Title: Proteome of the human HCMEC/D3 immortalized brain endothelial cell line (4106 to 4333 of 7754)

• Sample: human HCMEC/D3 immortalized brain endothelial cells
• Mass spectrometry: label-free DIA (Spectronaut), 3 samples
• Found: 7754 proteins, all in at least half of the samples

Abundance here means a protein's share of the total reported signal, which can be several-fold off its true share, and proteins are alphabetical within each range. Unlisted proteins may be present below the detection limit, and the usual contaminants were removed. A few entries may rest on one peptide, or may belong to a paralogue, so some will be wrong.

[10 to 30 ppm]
• ACD (Adrenocortical dysplasia protein homolog) [Q96AP0]
• ADO (2-aminoethanethiol dioxygenase) [Q96SZ5]
• AGO1 (Protein argonaute-1) [Q9UL18]
• AKAP1 (A-kinase anchor protein 1, mitochondrial) [Q92667]
• AMOTL2 (Angiomotin-like protein 2) [Q9Y2J4]
• ANAPC7 (Anaphase-promoting complex subunit 7) [Q9UJX3]
• ANKRD53 (Ankyrin repeat domain-containing protein 53) [Q8N9V6]
• ARHGAP12 (Rho GTPase-activating protein 12) [Q8IWW6]
• ARL5B (ADP-ribosylation factor-like protein 5B) [Q96KC2]
• ASPM (Abnormal spindle-like microcephaly-associated protein) [Q8IZT6]
• ATP6AP1 (V-type proton ATPase subunit S1) [Q15904]
• BABAM1 (BRISC and BRCA1-A complex member 1) [Q9NWV8]
• BCAT2 (Branched-chain-amino-acid aminotransferase, mitochondrial) [O15382]
• BECN1 (Beclin-1) [Q14457]
• BORCS5 (BLOC-1-related complex subunit 5) [Q969J3]
• BRD3 (Bromodomain-containing protein 3) [Q15059]
• BUD13 (BUD13 homolog) [Q9BRD0]
• C17orf75 (Protein Njmu-R1) [Q9HAS0]
• CAND2 (Cullin-associated NEDD8-dissociated protein 2) [O75155]
• CCDC93 (Coiled-coil domain-containing protein 93) [Q567U6]
• CD68 (Macrosialin) [P34810]
• CDC23 (Cell division cycle protein 23 homolog) [Q9UJX2]
• CDCA8 (Borealin) [Q53HL2]
• CDK11A (Cyclin-dependent kinase 11A) [Q9UQ88]
• CDK5 (Cyclin-dependent kinase 5) [Q00535]
• CDK6 (Cyclin-dependent kinase 6) [Q00534]
• CDKAL1 (Threonylcarbamoyladenosine tRNA methylthiotransferase) [Q5VV42]
• CEMIP2 (Cell surface hyaluronidase CEMIP2) [Q9UHN6]
• CENPH (Centromere protein H) [Q9H3R5]
• CEP44 (Centrosomal protein of 44 kDa) [Q9C0F1]
• CHAF1A (Chromatin assembly factor 1 subunit A) [Q13111]
• CLP1 (Polyribonucleotide 5'-hydroxyl-kinase Clp1) [Q92989]
• COA7 (Cytochrome c oxidase assembly factor 7) [Q96BR5]
• COG3 (Conserved oligomeric Golgi complex subunit 3) [Q96JB2]
• COIL (Coilin) [P38432]
• CRMP1 (Dihydropyrimidinase-related protein 1) [Q14194]
• CSNK1E (Casein kinase I isoform epsilon) [P49674]
• CUSTOS (Protein CUSTOS) [Q96C57]
• CYLD (Ubiquitin carboxyl-terminal hydrolase CYLD) [Q9NQC7]
• DAPK1 (Death-associated protein kinase 1) [P53355]
• DDX52 (Probable ATP-dependent RNA helicase DDX52) [Q9Y2R4]
• DECR2 (Peroxisomal 2,4-dienoyl-CoA reductase [(3E)-enoyl-CoA-producing]) [Q9NUI1]
• DGKA (Diacylglycerol kinase alpha) [P23743]
• DGKZ (Diacylglycerol kinase zeta) [Q13574]
• DHX37 (Probable ATP-dependent RNA helicase DHX37) [Q8IY37]
• DNAJC15 (DnaJ homolog subfamily C member 15) [Q9Y5T4]
• DNAJC16 (DnaJ homolog subfamily C member 16) [Q9Y2G8]
• DNAJC17 (DnaJ homolog subfamily C member 17) [Q9NVM6]
• DNER (Delta and Notch-like epidermal growth factor-related receptor) [Q8NFT8]
• DONSON (Protein downstream neighbor of Son) [Q9NYP3]
• DPY19L1 (Protein C-mannosyl-transferase DPY19L1) [Q2PZI1]
• DYNLT3 (Dynein light chain Tctex-type 3) [P51808]
• ECD (Protein ecdysoneless homolog) [O95905]
• ELOF1 (Transcription elongation factor 1 homolog) [P60002]
• EPB41L5 (Band 4.1-like protein 5) [Q9HCM4]
• ERAL1 (GTPase Era, mitochondrial) [O75616]
• ETFDH (Electron transfer flavoprotein-ubiquinone oxidoreductase, mitochondrial) [Q16134]
• FAM177A1 (Protein FAM177A1) [Q8N128]
• FBXL18 (F-box/LRR-repeat protein 18) [Q96ME1]
• FMR1 (Fragile X messenger ribonucleoprotein 1) [Q06787]
• FRMD4A (FERM domain-containing protein 4A) [Q9P2Q2]
• FUT8 (Alpha-(1,6)-fucosyltransferase) [Q9BYC5]
• GALM (Galactose mutarotase) [Q96C23]
• GALNT1 (Polypeptide N-acetylgalactosaminyltransferase 1) [Q10472]
• GCDH (Glutaryl-CoA dehydrogenase, mitochondrial) [Q92947]
• GET4 (Golgi to ER traffic protein 4 homolog) [Q7L5D6]
• GGA1 (ADP-ribosylation factor-binding protein GGA1) [Q9UJY5]
• GGA3 (ADP-ribosylation factor-binding protein GGA3) [Q9NZ52]
• GINS2 (DNA replication complex GINS protein PSF2) [Q9Y248]
• GIT2 (ARF GTPase-activating protein GIT2) [Q14161]
• GLE1 (mRNA export factor GLE1) [Q53GS7]
• GLUL (Glutamine synthetase) [P15104]
• GOLPH3L (Golgi phosphoprotein 3-like) [Q9H4A5]
• GPALPP1 (GPALPP motifs-containing protein 1) [Q8IXQ4]
• GPR180 (Integral membrane protein GPR180) [Q86V85]
• GRN (Progranulin) [P28799]
• HEATR5B (HEAT repeat-containing protein 5B) [Q9P2D3]
• HELZ2 (3'-5' exoribonuclease HELZ2) [Q9BYK8]
• HMCES (Abasic site processing protein HMCES) [Q96FZ2]
• IDH3B (Isocitrate dehydrogenase [NAD] subunit beta, mitochondrial) [O43837]
• IGF2BP1 (Insulin-like growth factor 2 mRNA-binding protein 1) [Q9NZI8]
• IMP4 (U3 small nucleolar ribonucleoprotein protein IMP4) [Q96G21]
• INIP (SOSS complex subunit C) [Q9NRY2]
• INTS14 (Integrator complex subunit 14) [Q96SY0]
• IPO11 (Importin-11) [Q9UI26]
• ITM2B (Integral membrane protein 2B) [Q9Y287]
• ITPR1 (Inositol 1,4,5-trisphosphate-gated calcium channel ITPR1) [Q14643]
• JADE3 (Protein Jade-3) [Q92613]
• JUND (Transcription factor JunD) [P17535]
• KAT8 (Histone acetyltransferase KAT8) [Q9H7Z6]
• KCMF1 (E3 ubiquitin-protein ligase KCMF1) [Q9P0J7]
• KDM5C (Lysine-specific demethylase 5C) [P41229]
• KIAA1143 (Uncharacterized protein KIAA1143) [Q96AT1]
• KIF13A (Kinesin-like protein KIF13A) [Q9H1H9]
• KIF2A (Kinesin-like protein KIF2A) [O00139]
• KLHL5 (Kelch-like protein 5) [Q96PQ7]
• L2HGDH (L-2-hydroxyglutarate dehydrogenase, mitochondrial) [Q9H9P8]
• LENG8 (Leukocyte receptor cluster member 8) [Q96PV6]
• LHFPL2 (LHFPL tetraspan subfamily member 2 protein) [Q6ZUX7]
• LIG3 (DNA ligase 3) [P49916]
• LLPH (Protein LLP homolog) [Q9BRT6]
• LY6E (Lymphocyte antigen 6E) [Q16553]
• MACO1 (Macoilin) [Q8N5G2]
• MAN2A1 (Alpha-mannosidase 2) [Q16706]
• MAP2 (Microtubule-associated protein 2) [P11137]
• MAP2K4 (Dual specificity mitogen-activated protein kinase kinase 4) [P45985]
• MAP7D3 (MAP7 domain-containing protein 3) [Q8IWC1]
• MCCC1 (Methylcrotonoyl-CoA carboxylase subunit alpha, mitochondrial) [Q96RQ3]
• METTL1 (tRNA (guanine-N(7)-)-methyltransferase) [Q9UBP6]
• METTL13 (eEF1A lysine and N-terminal methyltransferase) [Q8N6R0]
• METTL2B (tRNA N(3)-cytidine methyltransferase METTL2B) [Q6P1Q9]
• MIA2 (Melanoma inhibitory activity protein 2) [Q96PC5]
• MIB1 (E3 ubiquitin-protein ligase MIB1) [Q86YT6]
• MICAL3 ([F-actin]-monooxygenase MICAL3) [Q7RTP6]
• MICALL2 (MICAL-like protein 2) [Q8IY33]
• MICOS10 (MICOS complex subunit MIC10) [Q5TGZ0]
• MLF2 (Myeloid leukemia factor 2) [Q15773]
• MLLT1 (Protein ENL) [Q03111]
• MMTAG2 (Multiple myeloma tumor-associated protein 2) [Q9BU76]
• MOB2 (MOB kinase activator 2) [Q70IA6]
• MRFAP1 (MORF4 family-associated protein 1) [Q9Y605]
• MRPL16 (Large ribosomal subunit protein uL16m) [Q9NX20]
• MRPS25 (Small ribosomal subunit protein mS25) [P82663]
• MT-ND4 (NADH-ubiquinone oxidoreductase chain 4) [P03905]
• MTERF3 (Transcription termination factor 3, mitochondrial) [Q96E29]
• MTG1 (Mitochondrial ribosome-associated GTPase 1) [Q9BT17]
• NCKIPSD (NCK-interacting protein with SH3 domain) [Q9NZQ3]
• NEK9 (Serine/threonine-protein kinase Nek9) [Q8TD19]
• NGLY1 (Peptide-N(4)-(N-acetyl-beta-glucosaminyl)asparagine amidase) [Q96IV0]
• NIP7 (60S ribosome subunit biogenesis protein NIP7 homolog) [Q9Y221]
• NME7 (Nucleoside diphosphate kinase homolog 7) [Q9Y5B8]
• NOPCHAP1 (NOP protein chaperone 1) [Q8N5I9]
• NRCAM (Neuronal cell adhesion molecule) [Q92823]
• NSUN5 (28S rRNA (cytosine-C(5))-methyltransferase) [Q96P11]
• OTUD7B (OTU domain-containing protein 7B) [Q6GQQ9]
• PARP12 (Protein mono-ADP-ribosyltransferase PARP12) [Q9H0J9]
• PCID2 (PCI domain-containing protein 2) [Q5JVF3]
• PCM1 (Pericentriolar material 1 protein) [Q15154]
• PDCL (Phosducin-like protein) [Q13371]
• PDP1 ([Pyruvate dehydrogenase [acetyl-transferring]]-phosphatase 1, mitochondrial) [Q9P0J1]
• PEX3 (Peroxisomal biogenesis factor 3) [P56589]
• PHF2 (Lysine-specific demethylase PHF2) [O75151]
• PHRF1 (PHD and RING finger domain-containing protein 1) [Q9P1Y6]
• PHYH (Phytanoyl-CoA dioxygenase, peroxisomal) [O14832]
• PI4KB (Phosphatidylinositol 4-kinase beta) [Q9UBF8]
• PIGK (GPI-anchor transamidase) [Q92643]
• PIK3R4 (Phosphoinositide 3-kinase regulatory subunit 4) [Q99570]
• PKIG (cAMP-dependent protein kinase inhibitor gamma) [Q9Y2B9]
• PLEKHM1 (Pleckstrin homology domain-containing family M member 1) [Q9Y4G2]
• PLSCR1 (Phospholipid scramblase 1) [O15162]
• PLSCR4 (Phospholipid scramblase 4) [Q9NRQ2]
• PM20D2 (Xaa-Arg dipeptidase) [Q8IYS1]
• PMF1 (Polyamine-modulated factor 1) [Q6P1K2]
• PNPLA6 (Patatin-like phospholipase domain-containing protein 6) [Q8IY17]
• POLR1F (DNA-directed RNA polymerase I subunit RPA43) [Q3B726]
• POM121 (Nuclear envelope pore membrane protein POM 121) [Q96HA1]
• PPDPF (Pancreatic progenitor cell differentiation and proliferation factor) [Q9H3Y8]
• PPM1A (Protein phosphatase 1A) [P35813]
• PPM1B (Protein phosphatase 1B) [O75688]
• PPP3CB (Serine/threonine-protein phosphatase 2B catalytic subunit beta isoform) [P16298]
• PPP4R3A (Serine/threonine-protein phosphatase 4 regulatory subunit 3A) [Q6IN85]
• PRIM1 (DNA primase small subunit) [P49642]
• PRKCD (Protein kinase C delta type) [Q05655]
• PROCR (Endothelial protein C receptor) [Q9UNN8]
• PRORP (Mitochondrial ribonuclease P catalytic subunit) [O15091]
• PROSER2 (Proline and serine-rich protein 2) [Q86WR7]
• RAB11FIP1 (Rab11 family-interacting protein 1) [Q6WKZ4]
• RAB31 (Ras-related protein Rab-31) [Q13636]
• RAB6C (Ras-related protein Rab-6C) [Q9H0N0]
• RAB9A (Ras-related protein Rab-9A) [P51151]
• RAD18 (E3 ubiquitin-protein ligase RAD18) [Q9NS91]
• RAD23A (UV excision repair protein RAD23 homolog A) [P54725]
• RAMAC (RNA guanine-N7 methyltransferase activating subunit) [Q9BTL3]
• RBBP6 (E3 ubiquitin-protein ligase RBBP6) [Q7Z6E9]
• RBM19 (Probable RNA-binding protein 19) [Q9Y4C8]
• RBM22 (Pre-mRNA-splicing factor RBM22) [Q9NW64]
• RHBDD1 (Rhomboid-related protein 4) [Q8TEB9]
• RIN3 (Ras and Rab interactor 3) [Q8TB24]
• RPS19BP1 (Active regulator of SIRT1) [Q86WX3]
• RPS4Y1 (Small ribosomal subunit protein eS4, Y isoform 1) [P22090]
• RRP36 (Ribosomal RNA processing protein 36 homolog) [Q96EU6]
• SDHAF2 (Succinate dehydrogenase assembly factor 2, mitochondrial) [Q9NX18]
• SDSL (Serine dehydratase-like) [Q96GA7]
• SH3D19 (SH3 domain-containing protein 19) [Q5HYK7]
• SHROOM1 (Protein Shroom1) [Q2M3G4]
• SLC25A17 (Peroxisomal membrane protein PMP34) [O43808]
• SLC35E1 (Solute carrier family 35 member E1) [Q96K37]
• SLC37A4 (Glucose-6-phosphate exchanger SLC37A4) [O43826]
• SLC44A2 (Choline transporter-like protein 2) [Q8IWA5]
• SMG8 (Nonsense-mediated mRNA decay factor SMG8) [Q8ND04]
• SMIM15 (Small integral membrane protein 15) [Q7Z3B0]
• SNUPN (Snurportin-1) [O95149]
• SORBS1 (Sorbin and SH3 domain-containing protein 1) [Q9BX66]
• SORBS3 (Vinexin) [O60504]
• SRA1 (Steroid receptor RNA activator 1) [Q9HD15]
• SRXN1 (Sulfiredoxin-1) [Q9BYN0]
• STARD3NL (STARD3 N-terminal-like protein) [O95772]
• STK25 (Serine/threonine-protein kinase 25) [O00506]
• STMN2 (Stathmin-2) [Q93045]
• STRBP (Spermatid perinuclear RNA-binding protein) [Q96SI9]
• STRN4 (Striatin-4) [Q9NRL3]
• STX18 (Syntaxin-18) [Q9P2W9]
• STX6 (Syntaxin-6) [O43752]
• SUPT7L (STAGA complex 65 subunit gamma) [O94864]
• TAF6 (Transcription initiation factor TFIID subunit 6) [P49848]
• TCF25 (Ribosome quality control complex subunit TCF25) [Q9BQ70]
• TFIP11 (Tuftelin-interacting protein 11) [Q9UBB9]
• THTPA (Thiamine-triphosphatase) [Q9BU02]
• TIMM21 (Mitochondrial import inner membrane translocase subunit Tim21) [Q9BVV7]
• TMEM115 (Transmembrane protein 115) [Q12893]
• TMEM38B (Trimeric intracellular cation channel type B) [Q9NVV0]
• TOR1A (Torsin-1A) [O14656]
• TP53RK (EKC/KEOPS complex subunit TP53RK) [Q96S44]
• TRAPPC1 (Trafficking protein particle complex subunit 1) [Q9Y5R8]
• TSPAN14 (Tetraspanin-14) [Q8NG11]
• TTC5 (Tetratricopeptide repeat protein 5) [Q8N0Z6]
• TTK (Dual specificity protein kinase TTK) [P33981]
• TUBG1 (Tubulin gamma-1 chain) [P23258]
• TXNDC15 (Thioredoxin domain-containing protein 15) [Q96J42]
• TXNL4A (Thioredoxin-like protein 4A) [P83876]
• UBE2G2 (Ubiquitin-conjugating enzyme E2 G2) [P60604]
• USP11 (Ubiquitin carboxyl-terminal hydrolase 11) [P51784]
• VCPIP1 (Deubiquitinating protein VCPIP1) [Q96JH7]
• VPS53 (Vacuolar protein sorting-associated protein 53 homolog) [Q5VIR6]
• WDR13 (WD repeat-containing protein 13) [Q9H1Z4]
• WDR6 (tRNA (34-2'-O)-methyltransferase regulator WDR6) [Q9NNW5]
• XPO6 (Exportin-6) [Q96QU8]
• ZNHIT2 (Zinc finger HIT domain-containing protein 2) [Q9UHR6]